## A0A0D9S8E0 – Aldo_ket_red domain-containing protein, Chlorocebus sabaeus

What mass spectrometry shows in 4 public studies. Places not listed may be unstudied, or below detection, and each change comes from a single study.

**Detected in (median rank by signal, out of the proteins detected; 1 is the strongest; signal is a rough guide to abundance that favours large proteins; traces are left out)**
Vero E6 cells: no. 580 of 5100 (2 studies, 570 to 580)
Vero E6 cells (Chlorocebus sabaeus with Severe acute respiratory syndrome coronavirus 2): no. 760 of 4400 (3 studies, 560 to 860)
COS-7 cells: no. 1800 of 7900 (1 study)